DAK1, Dihydroxyacetone kinase___(1 of 1) 4.6.1.15 - FAD-AMP lyase (cyclizing) / FMN cyclase in Chlamydomonas reinhardtii [CHLRE_13g607450v5]

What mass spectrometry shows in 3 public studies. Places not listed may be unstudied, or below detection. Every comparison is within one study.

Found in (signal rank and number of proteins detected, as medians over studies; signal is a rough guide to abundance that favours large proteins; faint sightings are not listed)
* cultured cells [rank 2300 of 3500 (1 study)]

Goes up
* 0.2 M NaCl for 18 h vs time-matched control without added NaCl [cultures of Chlamydomonas reinhardtii low-starch strain CC-4325 sta1-1 grown in TAP medium]: 1.4-fold (n=2)

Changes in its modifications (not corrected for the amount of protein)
* S262 phosphorylation (CHLRE_13g607450v5): high light for 24 h vs normal light [Chlamydomonas reinhardtii cells grown photoautotrophically in TP medium (strains CC-124, CC-125 and CC-4375 IFT46::YFP)]: 3-fold higher (n=12)